**Coiled-coil domain-containing protein 39 (Ccdc39) in Rattus norvegicus**

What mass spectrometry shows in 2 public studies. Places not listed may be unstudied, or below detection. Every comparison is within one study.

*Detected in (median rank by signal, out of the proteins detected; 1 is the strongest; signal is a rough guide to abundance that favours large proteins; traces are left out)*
  spermatocytes: rank 1600 of 4300 (1 study)
  spermatids: rank 1600 of 4200 (1 study)

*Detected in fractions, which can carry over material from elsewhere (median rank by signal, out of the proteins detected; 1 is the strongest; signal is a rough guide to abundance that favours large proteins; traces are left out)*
  spermatids, manchette: rank 270 of 1700 (1 study)